**15-deoxy-PGJ2**

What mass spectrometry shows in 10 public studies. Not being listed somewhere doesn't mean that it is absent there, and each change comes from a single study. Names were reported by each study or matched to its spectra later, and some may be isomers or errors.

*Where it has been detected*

  blood plasma (Homo sapiens); 4 studies
  blood serum (Mus musculus); 2 studies
  corpus luteum (Bos taurus); 1 study
  blood serum (Homo sapiens); 1 study
  bronchoalveolar lavage fluid (Macaca mulatta); 1 study
  left lung (Macaca mulatta); 1 study
  right lung (Macaca mulatta); 1 study
  trachea (Macaca mulatta); 1 study
  adipose tissue (Mus musculus); 1 study
  blood plasma (Ovis aries); 1 study
  adipose tissue (Ovis aries); 1 study
  pulmonary artery (Ovis aries); 1 study

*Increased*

  mouse RAW 264.7 macrophage cells; Kdo2-Lipid A (8 h) vs untreated: 16x (n=3)
  mouse RAW 264.7 macrophage cells; Kdo2-Lipid A (12 h) vs untreated: 70x (n=3)
  mouse RAW 264.7 macrophage cells; Kdo2-Lipid A (24 h) vs untreated: 67x (n=3)
  mouse RAW 264.7 macrophage cells; Kdo2-Lipid A vs no Kdo2-Lipid A (24 h), both with compactin: 49x (n=3)